## Candida albicans GSC1, 1,3-beta-glucan synthase

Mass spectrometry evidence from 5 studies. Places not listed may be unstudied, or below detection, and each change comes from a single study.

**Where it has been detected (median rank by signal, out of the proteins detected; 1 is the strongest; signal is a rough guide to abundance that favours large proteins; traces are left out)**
cultured cells | no. 430 of 3600 (3 studies, 340 to 510)
bone marrow-derived macrophages (Mus musculus with Candida albicans) | no. 970 of 9300 (1 study)

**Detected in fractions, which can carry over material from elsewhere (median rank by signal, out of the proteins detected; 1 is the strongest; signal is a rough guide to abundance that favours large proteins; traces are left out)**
cultured cells, mitochondria | no. 120 of 2000 (1 study)

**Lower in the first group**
YNB-NAG vs YNB minimal medium, in Candida albicans SC5314 cells: 1.5-fold (n=4)